SLC25A11 (Mitochondrial 2-oxoglutarate/malate carrier protein), Homo sapiens [Q02978] (entries 1 to 282 of 1131)

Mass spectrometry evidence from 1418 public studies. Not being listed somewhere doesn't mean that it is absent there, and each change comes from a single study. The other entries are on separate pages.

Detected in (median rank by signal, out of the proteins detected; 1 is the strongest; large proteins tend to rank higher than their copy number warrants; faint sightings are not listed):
• NBL-S cells — #74 of 3900 (1 study)
• right atrial appendage — #79 of 3900 (1 study)
• QH cells — #79 of 3500 (1 study)
• NCI-H660 cells — #150 of 9500 (1 study)
• temporal cortex — #120 of 4800 (2 studies, 100 to 130)
• CA1 region of hippocampus — #140 of 5300 (1 study)
• left ventricle — #150 of 5000 (5 studies, 110 to 420)
• dentate gyrus — #150 of 4900 (1 study)
• right ventricle myocardium — #110 of 2600 (1 study)
• prefrontal cortex — #160 of 5000 (2 studies, 19 to 310)
• perirhinal cortex — #160 of 4900 (1 study)
• entorhinal cortex — #180 of 4800 (1 study)
• left ventricle myocardium — #140 of 2700 (2 studies, 100 to 180)
• left atrium — #220 of 5300 (1 study)
• kidney cortex — #200 of 4600 (2 studies, 140 to 260)
• soleus muscle — #210 of 4700 (2 studies, 98 to 310)
• LNCaP cells — #230 of 5000 (8 studies, middle half 190 to 310)
• craniopharyngioma — #200 of 3600 (1 study)
• heart — #160 of 2400 (6 studies, 89 to 720)
• cerebral cortex — #250 of 5500 (5 studies, 220 to 490)
• CD8+ CAR-T cells — #270 of 6400 (1 study)
• substantia nigra — #200 of 3200 (4 studies, 140 to 930)
• carotid atherosclerotic plaque — #240 of 4400 (1 study)
• NLF cells — #220 of 3600 (1 study)
• brain — #250 of 4700 (5 studies, 120 to 1200)
• LGG275 astrocytoma cells — #270 of 5300 (1 study)
• TT cells — #340 of 8100 (1 study)
• premotor cortex — #230 of 3700 (1 study)
• OV231 cells — #320 of 7200 (1 study)
• proximal tubular epithelial cells — #310 of 6400 (1 study)
• brainstem — #250 of 4000 (1 study)
• interventricular septum — #290 of 5400 (1 study)
• skeletal muscle fibers — #190 of 2200 (7 studies, 160 to 480)
• occipital artery — #270 of 4200 (1 study)
• skin tumor — #250 of 3500 (2 studies, 190 to 320)
• heart left ventricle — #240 of 3100 (5 studies, 120 to 420)
• right atrium — #320 of 5200 (2 studies, 270 to 360)
• iPSC-derived dopaminergic neurons — #420 of 8800 (1 study)
• prostate cancer cells — #380 of 7100 (3 studies, 140 to 970)
• cardiac microtissue — #270 of 3300 (1 study)
• parietal cortex — #280 of 3700 (1 study)
• occipital cortex — #290 of 3800 (1 study)
• HEK293 Flp-In cells — #440 of 8400 (1 study)
• MKN45 cells — #240 of 2400 (1 study)
• RERF-LC-KJ cells — #300 of 3300 (1 study)
• KURAMOCHI cells — #370 of 5100 (1 study)
• COR-L24 cells — #490 of 8500 (1 study)
• muscle-tendon tissue — #290 of 3000 (1 study)
• cerebellum — #330 of 3700 (5 studies, 230 to 680)
• HEK293A cells — #360 of 4400 (1 study)
• iris — #280 of 2800 (1 study)
• skeletal muscle — #250 of 2100 (17 studies, middle half 200 to 300)
• MUTZ-3 cells — #350 of 4200 (1 study)
• 293T cells (Homo sapiens with Severe acute respiratory syndrome coronavirus 2) — #480 of 7600 (1 study)
• jejunal mucosa — #450 of 6400 (1 study)
• MKL-1 cells (Homo sapiens with Merkel cell polyomavirus) — #360 of 3900 (1 study)
• RH36 cells — #380 of 4300 (1 study)
• microglia — #490 of 7200 (1 study)
• temporal lobe — #360 of 3800 (1 study)
• OMM2.3 cells — #340 of 3300 (1 study)
• myocardium — #310 of 2800 (1 study)
• glioblastoma stem cells — #320 of 2900 (2 studies, 260 to 380)
• valve interstitial cells — #520 of 7600 (1 study)
• CD4+ T cells — #520 of 7700 (3 studies, 240 to 1400)
• iPSC-derived astrocytes — #500 of 6800 (4 studies, 310 to 1700)
• bone marrow plasma cells — #420 of 4900 (2 studies, 91 to 760)
• HSMM-C3 cells — #390 of 4100 (1 study)
• adrenal gland — #480 of 6300 (3 studies, 210 to 650)
• CaOV3 cells — #440 of 5000 (1 study)
• temporal artery — #400 of 4200 (1 study)
• iPSC-derived cardioids — #430 of 4600 (1 study)
• DKFZ-BT66 cells — #480 of 5700 (1 study)
• iPSC-derived neurons — #520 of 6900 (5 studies, 210 to 2600)
• CuFi-5 cells — #380 of 3700 (1 study)
• A2780 cells — #540 of 7300 (3 studies, 470 to 1100)
• retinal pigment epithelium — #540 of 7100 (1 study)
• chronic lymphocytic leukemia cells — #400 of 3800 (3 studies, 360 to 640)
• jejunal enterocytes — #500 of 6200 (1 study)
• kidney — #350 of 3100 (8 studies, middle half 280 to 580)
• type 1 skeletal muscle fibers — #280 of 1900 (1 study)
• motor cortex — #350 of 3000 (1 study)
• CD4+ CAR-T cells — #460 of 5100 (1 study)
• meningioma — #300 of 2100 (1 study)
• KM12L4a cells — #490 of 5600 (1 study)
• NUGC-4 cells — #320 of 2300 (1 study)
• olfactory bulb — #360 of 3000 (2 studies, 260 to 460)
• prostate tumor orthograft (Homo sapiens with Mus musculus) — #360 of 3000 (1 study)
• iPSC-derived microglia — #460 of 4800 (4 studies, 440 to 500)
• SW1463 cells — #620 of 8600 (1 study)
• intermediate monocytes — #430 of 4100 (1 study)
• stem cell-derived cardiomyocyte aggregates — #430 of 4000 (1 study)
• cultured adipocytes — #530 of 6000 (1 study)
• jejunal enteroids — #570 of 6700 (1 study)
• macrophages — #420 of 3600 (2 studies, 410 to 430)
• OVSAHO cells — #500 of 5000 (1 study)
• CD8+ T cell clones — #380 of 2800 (1 study)
• paraganglioma — #420 of 3500 (1 study)
• type 2 skeletal muscle fibers — #310 of 1900 (1 study)
• differentiated neurons — #400 of 3200 (1 study)
• BT-474 cells — #630 of 7700 (2 studies, 450 to 810)
• anterior lens capsule — #530 of 5500 (1 study)
• SU.86.86 cells — #640 of 7900 (1 study)
• Merkel cell carcinoma xenograft tumor (Homo sapiens with Mus musculus) — #750 of 11000 (1 study)
• AML blasts — #550 of 5800 (2 studies, 440 to 660)
• thoracic aorta — #600 of 6800 (1 study)
• primary hepatocytes — #510 of 4900 (3 studies, 470 to 620)
• ES-2 cells — #510 of 4800 (1 study)
• cardiac organoids — #530 of 5200 (2 studies, 400 to 660)
• WaGa cells (Homo sapiens with Merkel cell polyomavirus) — #480 of 4200 (1 study)
• pluripotent stem cells — #560 of 5600 (1 study)
• N/TERT-1 keratinocytes — #610 of 6900 (1 study)
• Purkinje cells — #430 of 3400 (1 study)
• cortical plate — #380 of 2600 (1 study)
• rectal cancer — #470 of 4000 (1 study)
• bile duct — #510 of 4600 (1 study)
• hepatic stellate cells — #610 of 6400 (1 study)
• IGROV1 cells — #550 of 5200 (1 study)
• BE(2)-C cells — #570 of 5400 (2 studies, 530 to 600)
• iPSC-derived endothelial cells — #630 of 6700 (1 study)
• adipocytes — #470 of 3700 (2 studies, 440 to 500)
• H4 neuroglioma cells — #460 of 3500 (1 study)
• iPSC-derived cardiomyocytes — #530 of 4600 (8 studies, middle half 310 to 850)
• cortical organoids — #550 of 4900 (4 studies, 280 to 670)
• bone marrow stromal stem cells — #480 of 3700 (1 study)
• induced hepatocytes — #600 of 5900 (1 study)
• prostate cancer organoids — #660 of 7100 (1 study)
• 1411H cells — #360 of 2100 (1 study)
• skin organoid epidermis — #670 of 7100 (1 study)
• PEO1 cells — #630 of 6300 (1 study)
• monocytes (Homo sapiens with Zika virus) — #430 of 2800 (1 study)
• hepatocytes — #480 of 3500 (7 studies, 300 to 790)
• brain organoids (Homo sapiens with Oropouche virus) — #590 of 5200 (1 study)
• glioma stem cells — #690 of 7000 (3 studies, 360 to 2000)
• iPSC-derived midbrain dopaminergic neurons — #680 of 6800 (2 studies, 550 to 810)
• trophectoderm-like cells — #770 of 8600 (1 study)
• LX-2 cells — #710 of 7300 (2 studies, 350 to 1100)
• RD cells — #740 of 7700 (2 studies, 470 to 1000)
• A549 cells (Homo sapiens with Influenza A virus) — #710 of 7100 (4 studies, 590 to 990)
• skeletal muscle myotubes — #500 of 3400 (2 studies, 280 to 710)
• placental villi (Homo sapiens with Zika virus) — #480 of 3200 (1 study)
• skin-derived mast cells — #540 of 4100 (1 study)
• 143B cells — #570 of 4500 (1 study)
• OV81.2 cells — #720 of 7200 (1 study)
• placental villi — #490 of 3200 (1 study)
• A549-hACE2 cells — #710 of 6700 (1 study)
• adipose tissue mast cells — #470 of 3000 (1 study)
• Huh1 cells — #660 of 5900 (2 studies, 590 to 730)
• organotypic epidermis — #710 of 6700 (1 study)
• MDA-MB-435 cells — #390 of 2000 (1 study)
• Calu-3 cells — #750 of 7400 (2 studies, 680 to 830)
• KM12SM cells — #720 of 6700 (1 study)
• HEK293T cells (Homo sapiens with Severe acute respiratory syndrome coronavirus 2) — #640 of 5200 (1 study)
• A549 cells (Homo sapiens with Influenza B virus) — #640 of 5300 (1 study)
• BT-20 cells — #690 of 6000 (2 studies, 630 to 740)
• skin mast cells — #480 of 2900 (1 study)
• thyroid gland — #560 of 4000 (3 studies, 170 to 630)
• SK-MEL-239 cells — #610 of 4700 (1 study)
• left atrial appendage — #420 of 2200 (1 study)
• limbal epithelial stem cells — #570 of 4100 (1 study)
• KM12C cells — #740 of 6800 (1 study)
• liver sinusoidal endothelial cells — #740 of 6800 (1 study)
• 293T cells — #660 of 5400 (2 studies, 460 to 860)
• articular chondrocytes — #770 of 7200 (1 study)
• HFE145 cells — #440 of 2400 (1 study)
• kidney tubulointerstitium — #750 of 6800 (1 study)
• HepaRG cells — #430 of 2200 (3 studies, 410 to 480)
• T-REx-293 cells — #770 of 7100 (2 studies, 760 to 780)
• LNCaP AI cells — #750 of 6700 (1 study)
• breast cell lines — #440 of 2300 (1 study)
• A549-hACE2 cells (Homo sapiens with Severe acute respiratory syndrome coronavirus 2) — #750 of 6700 (1 study)
• pancreatic islets — #700 of 5800 (2 studies, 600 to 790)
• nasal mucosa — #580 of 4000 (1 study)
• KYSE-270 cells — #830 of 8300 (1 study)
• naive T cells — #680 of 5400 (1 study)
• MEG-01 cells — #790 of 7300 (2 studies, 440 to 1100)
• iPSC-derived cortical neurons — #680 of 5500 (2 studies, 540 to 820)
• HEK293 cells — #700 of 5700 (50 studies, middle half 450 to 940)
• SK-N-BE(2) cells — #750 of 6600 (2 studies, 740 to 760)
• NCI-H23 cells — #680 of 5400 (2 studies, 240 to 1100)
• high-grade glioma — #550 of 3500 (2 studies, 280 to 820)
• gingival epithelial cells — #320 of 1100 (1 study)
• myospheres — #460 of 2500 (1 study)
• liver — #640 of 4700 (21 studies, middle half 430 to 770)
• patient-derived glioblastoma cells — #600 of 4100 (1 study)
• HFF-1 cells (Homo sapiens with Human betaherpesvirus 5) — #670 of 5100 (1 study)
• OE33 cells — #640 of 4600 (2 studies, 180 to 1100)
• peripheral blood leukemia cells — #710 of 5600 (3 studies, 510 to 730)
• PSN1 cells — #890 of 8900 (1 study)
• frontal cortex — #570 of 3700 (5 studies, 250 to 2100)
• peripheral blood AML blasts — #700 of 5500 (1 study)
• Hs 578T cells — #720 of 5800 (1 study)
• neurons — #720 of 5800 (1 study)
• HBLAK cells — #470 of 2400 (1 study)
• hepatocyte spheroids — #540 of 3200 (3 studies, 360 to 780)
• 22Rv1 cells — #690 of 5100 (8 studies, middle half 400 to 830)
• MV4-11 cells — #770 of 6300 (6 studies, 330 to 1700)
• nasal epithelium ALI culture — #640 of 4300 (1 study)
• nasal epithelium ALI culture (Homo sapiens with Severe acute respiratory syndrome coronavirus 2) — #640 of 4300 (1 study)
• Calu-3 cells (Homo sapiens with Severe acute respiratory syndrome coronavirus 2) — #840 of 7400 (4 studies, 830 to 1300)
• liver spheroids — #600 of 3700 (2 studies, 590 to 610)
• olfactory mucosa — #570 of 3300 (1 study)
• hepatocyte-like cells — #570 of 3300 (1 study)
• midbrain organoids — #660 of 4400 (2 studies, 640 to 670)
• white matter — #500 of 2600 (5 studies, 280 to 820)
• sperm — #570 of 3300 (8 studies, middle half 360 to 1000)
• ChiPS4 cells — #620 of 3900 (1 study)
• telencephalic organoids — #770 of 5900 (1 study)
• PeTa cells — #610 of 3700 (1 study)
• LNCaP-abl cells — #440 of 1900 (1 study)
• BT12 cells — #490 of 2400 (1 study)
• IMR-90 cells — #870 of 7500 (1 study)
• duodenum — #370 of 1300 (2 studies, 160 to 580)
• fibroblasts — #770 of 5700 (6 studies, 580 to 3700)
• D283 Med cells — #1000 of 9600 (1 study)
• oral squamous cell carcinoma tissue — #420 of 1700 (1 study)
• HepAD38 cells — #680 of 4400 (1 study)
• MDA-MB-415 cells — #660 of 4000 (1 study)
• SK-N-BE(2) cells (Homo sapiens with Human alphaherpesvirus 3) — #770 of 5600 (1 study)
• bladder cancer cell lines — #720 of 4900 (1 study)
• PNT1A cells — #760 of 5300 (1 study)
• CD4+CCR6+ T cells — #730 of 5000 (1 study)
• gingival fibroblasts (Homo sapiens with Human alphaherpesvirus 1) — #750 of 5200 (1 study)
• hippocampus — #670 of 4100 (4 studies, 130 to 1500)
• UPMM2 cells — #570 of 3000 (1 study)
• medulloblastoma tumor — #960 of 8300 (1 study)
• HFF-1 cells — #770 of 5400 (3 studies, 720 to 830)
• Flp-In T-REx 293 cells — #960 of 8300 (1 study)
• UPMD2 cells — #590 of 3200 (1 study)
• LS174T cells — #730 of 4700 (2 studies, 620 to 840)
• double-positive cells — #800 of 5800 (1 study)
• cultured cancer cells — #970 of 8300 (1 study)
• iPSC-derived cardiac cells — #880 of 6800 (1 study)
• OECM-1 cells — #870 of 6700 (1 study)
• retina — #680 of 4100 (2 studies, 510 to 860)
• acute myeloid leukemia cells — #700 of 4300 (1 study)
• NCI-H1975 cells — #800 of 5500 (2 studies, 680 to 920)
• iPSC-derived neural cells — #980 of 8300 (1 study)
• sonicate fluid — #570 of 2700 (1 study)
• NB1 cells — #990 of 8300 (2 studies, 810 to 1200)
• pancreatic ductal adenocarcinoma xenograft (Homo sapiens with Mus musculus) — #570 of 2800 (1 study)
• memory T cells — #810 of 5500 (1 study)
• ReN-derived astrocytes — #530 of 2300 (1 study)
• MCF10A cells — #820 of 5600 (9 studies, middle half 720 to 980)
• MFM223 and MDA-MB-231 cells — #920 of 6900 (1 study)
• ABC-1 cells — #630 of 3300 (1 study)
• mobilized peripheral blood CD34+ cells — #1000 of 8300 (1 study)
• meninges — #580 of 2800 (2 studies, 370 to 790)
• prostate tumor xenograft — #430 of 1500 (1 study)
• A549 cells (Homo sapiens with Human adenovirus C serotype 5) — #840 of 5600 (1 study)
• leukemic stem/progenitor cells — #990 of 7800 (1 study)
• pelvis bone marrow — #840 of 5500 (1 study)
• liver metastasis — #950 of 7000 (1 study)
• iPSC-derived macrophages — #760 of 4500 (4 studies, 300 to 2000)
• B-ALL cells — #480 of 1800 (1 study)
• CD3+ T cells — #640 of 3100 (1 study)
• A375R cells — #860 of 5600 (1 study)
• DAOY cells — #880 of 5900 (2 studies, 860 to 900)
• PC-3 cells — #870 of 5800 (10 studies, middle half 750 to 1400)
• monocyte-derived macrophages — #810 of 5000 (8 studies, middle half 690 to 900)
• cerebral organoids — #880 of 5700 (8 studies, middle half 640 to 1200)
• intracellular in epithelial cells (Pseudomonas aeruginosa with Homo sapiens) — #750 of 4200 (1 study)
• cortical neurons — #540 of 2200 (1 study)
• T47D cells — #720 of 3800 (7 studies, 400 to 1700)
• AC16 cells — #950 of 6500 (2 studies, 480 to 1400)
• intestinal organoid monolayers (Homo sapiens with microbial community) — #940 of 6300 (1 study)
• CD34+ bone marrow cells — #760 of 4100 (1 study)
• HCT-15 cells — #870 of 5400 (1 study)
• U-87 MG cells — #860 of 5200 (4 studies, 460 to 2000)
• HEL cells — #890 of 5500 (1 study)
• Ishikawa cells — #880 of 5400 (2 studies, 380 to 1400)
• SH-SY5Y cells — #1000 of 7100 (15 studies, middle half 580 to 1500)
• HEK293T cells — #880 of 5400 (41 studies, middle half 480 to 1400)
• colorectal cancer organoids — #950 of 6200 (3 studies, 240 to 2200)
• cervical squamous cell carcinoma cells — #960 of 6300 (1 study)
• SK-BR-3 cells — #900 of 5600 (3 studies, 710 to 3800)
• HCC1937 cells — #770 of 4100 (1 study)
• SaOS-2 cells — #890 of 5400 (2 studies, 770 to 1000)
• Caco-2 cells — #820 of 4500 (5 studies, 330 to 1300)
• AMO-1 cells — #890 of 5300 (1 study)
• medulloblastoma — #1100 of 7700 (2 studies, 930 to 1200)
• enteroids — #970 of 6300 (1 study)
• glioblastoma — #720 of 3400 (8 studies, middle half 620 to 870)